## Nucleoside diphosphate kinase (ndk) in Rhizobium favelukesii

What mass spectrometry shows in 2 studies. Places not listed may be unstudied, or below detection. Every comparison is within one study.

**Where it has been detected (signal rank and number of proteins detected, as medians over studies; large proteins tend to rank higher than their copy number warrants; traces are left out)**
cultured cells; rank 29 of 3300 (1 study)

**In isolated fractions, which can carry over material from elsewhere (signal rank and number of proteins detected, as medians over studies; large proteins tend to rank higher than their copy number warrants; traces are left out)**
cultured cells, cytosol; rank 83 of 1800 (1 study)
cultured cells, culture medium; rank 87 of 1000 (1 study)